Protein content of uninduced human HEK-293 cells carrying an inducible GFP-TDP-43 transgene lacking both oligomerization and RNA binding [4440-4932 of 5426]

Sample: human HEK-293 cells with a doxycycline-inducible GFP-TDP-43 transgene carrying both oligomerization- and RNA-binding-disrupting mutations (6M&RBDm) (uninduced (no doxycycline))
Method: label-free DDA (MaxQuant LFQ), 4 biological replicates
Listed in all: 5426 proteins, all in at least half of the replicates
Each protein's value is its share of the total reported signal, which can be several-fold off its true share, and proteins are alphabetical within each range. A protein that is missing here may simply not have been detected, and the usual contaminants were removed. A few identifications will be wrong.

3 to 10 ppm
ABHD11
ABR
ACADS
ACAP2
ACP6
ACSS2
ACTR6
ACTR8
ACY1
ADAMTS1
AFTPH
AGA
AGTPBP1
AHCYL2
AKAP11
ALG6
ALG9
ALKBH3
AMFR
ANAPC4
ANKRD27
ANKRD39
APTX
ARAF
ARAP1
ARHGAP11A
ARHGAP12
ARHGEF26
ARK2N
ARL1
ARL14EP
ARL2BP
ARMCX2
ARPP19
ARSB
ATP13A3
ATP2C1
ATP5MF
ATR
AVEN
AVL9
BAP1
BARD1
BCAR1
BCAS3
BCORL1
BCS1L
BDH2
BECN1
BEND3
Blasticidin_resistance
BLOC1S5
BLTP2
BOLA1
BORCS6
BUD23
C17orf75
C19orf25
C9orf40
CADM4
CAMK2G
CASKIN2
CASP6
CCDC186
CCT6B
CD44
CDC42EP4
CDCA5
CDK8
CENPB
CEP41
CEP76
CETN3
CHCHD10
CHD3
CHDH
CHM
CHP1
CHST14
CHTF18
CIAO3
CNOT6
CNOT7
COBLL1
COG6
COMMD2
COQ7
CORO1A
CRAT
CREBBP
CST3
CTDP1
CWF19L2
CXADR
CYP4X1
D2HGDH
DACH1
DAXX
DCAF6
DDAH2
DDHD2
DENND4A
DGLUCY
DHRS11
DHX34
DMAC2
DMAC2L
DMD
DNHD1
DNPH1
DOP1B
DPCD
DROSHA
DTNBP1
DUSP11
DYM
EBF3
ELF1
ELF2
ELL
ELP5
ELP6
ENPP1
EPC1
EPHA7
EPM2AIP1
ERCC2
ERCC6
ERICH1
EVI5
EXOC6B
EYA3
F11R
F8A1
FAAH
FADD
FADS1
FAH
FAM177A1
FAS
FBRS
FBXO28
FBXO4
FCF1
FHL3
FIBP
FIGNL1
FIS1
FMNL2
FOXJ3
FOXO3
FOXRED2
FSAF1
FSTL1
FUCA1
FYTTD1
GALE
GALNT1
GALNT3
GARRE1
GATA6
GGA2
GGCX
GHDC
GKAP1
GLB1L2
GLI3
GNB1L
GPAA1
GPAT4
GPBP1
GPCPD1
GPR107
GPRC5A
GPX8
GRPEL2
GSTCD
GSTT2B/GSTT2
GTF2H3
GUF1
HDHD2
HECTD3
HECTD4
HELB
HMGN3
HOXA13
HPS6
HS1BP3
HSD17B11
HSPA13
HTT
HYCC1
Hygromycin_resistance
IFI35
IFRD2
IFT46
IGF1R
IKBKB
ING3
INPP5B
INTS4
INTS5
INTS6
INTS9
IQCB1
IRF2BPL
IRS2
ISCA2
ITFG1
ITFG2
ITGA4
ITPRID2
ITPRIP
ITSN2
JADE3
KAT2A/KAT2B
KBTBD7
KCMF1
KDM4A
KDM5A
KDM6A/UTY
KEAP1
KIAA0930
KIDINS220
KIF13B
KIF7
KLHDC4
KLHL13/KLHL9
KLHL22
KMT2B
LDLRAP1
LGALS1
LIAT1
LIN7A
LIPA
LMO7
LRR1
LRRC1
LRRC8A
LRRC8D
LRSAM1
MAGED1
MALT1
MAP3K7
MAPK8
MBD2
MBIP
MCM10
MED25
MED6
MELK
MEN1
METTL15/METTL15P1
METTL16
MICAL3
MKRN1
MLLT1
MMACHC
MMGT1
MNAT1
MOB2
MOXD1
MPC2
MRPL22
MSL1
MSRB3
MTFR1
MTG1
MTNAP1
MVK
MYCBP2
MYLK
MYO9B
MYSM1
MZT2A/MZT2B
NABP2
NAGLU
NAXD
NDE1
NDUFAF7
NECAP2
NEDD4
NEPRO
NME3
NME7
NMT2
NOL12
NOP10
NOTCH2
NR2C2AP
NR2F6
NRCAM
NT5DC3
NUBP2
NUDT10/NUDT11
NUMBL
OBI1
OFD1
ORMDL3
OS9
PAG1
PAPOLG
PAX6
PBX1
PCGF6
PCYT2
PDE4DIP
PFKFB2
PFKFB3
PHC3
PHF23
PHKA2
PIAS4
PIGO
PIK3R1
PKIB
PKMYT1
PKP4
PLEKHA5
PLEKHA7
PLEKHF1
PMM1
PMS2
POMGNT2
PPIP5K2
PPP3R1
PRKAA2
PRKCH
PRKD2
PRPF18
PRR12
PRR14L
PRUNE1
PSMF1
PTGR2
PTGR3
PTTG1/PTTG2
PUM2
Q6ZSR9, Uncharacterized protein FLJ45252
RAB11FIP2
RAB11FIP5
RAB34
RAB3A
RAB3IP
RABAC1
RALGPS2
RANBP10
RANBP6
RAPH1
RASAL2
RAVER2
RB1CC1
RBM38/RBM24
RCC1L
REEP2
RFK
RFLNB
RHOB
RICTOR
RILPL1
RLF
RNF138
RNF167
RNF31
RP9
RPAIN
RPS6KB2
RRAGA/RRAGB
RRAGC/RRAGD
RREB1
RUFY2
RUSC1
RXRB/RXRA
RYBP
SAPCD2
SAR1B
SCAPER
SCRN2
SEC11C
SEC61G
SELENOO
SENP6
SERINC1
SESN2
SH2D4A
SH3BP4
SHC1
SHKBP1
SIKE1
SIX1
SLC1A4
SLC39A14
SLC39A6
SMG5
SNAP47
SNRNP48
SNTB1
SNX15
SNX18
SPAG1
SPATS2L
SQLE
SQOR
SREK1IP1
SRSF8
STING1
STK3
STK39
STX3
SUPT7L
SYNJ1
TAB2
TADA1
TAF1/TAF1L
TAF2
TAF5L
TAP1
TAP2
TAPBP
TAX1BP3
TCEAL1
TCF25
TDP2
TDRD7
TENT4B
TGOLN2
THEM4
TIMM29
TLE5
TLX1
TMEM106B
TMEM223
TMEM259
TMEM87A
TMT1B
TNRC6A
TP53I11
TPBG
TRABD
TRAF4
TRAPPC12
TRAPPC2L
TRAPPC5
TRIM32
TRIM9
TRPT1
TSPAN6
TTC7B
TTF1
TTI1
TUBGCP3
TUT1
TYSND1
UBAC1
UBE2J1
ULBP3
UPRT
UQCC6
USP20
UTP23
VAMP4
VASP
VKORC1L1
VPS36
VPS72
VRK2
VTI1A
WDCP
WDFY1
WDR13
WDR37
WDR45B
WDR76
WDR83
WFS1
WNK2
XPO4
XPO6
XPR1
YEATS2
ZC2HC1A
ZC3H8
ZCRB1
ZDBF2
ZDHHC13
ZFP91
ZHX2
ZMIZ2/ZMIZ1
ZNF483
ZNF507
ZNF592
ZNHIT3
ZZEF1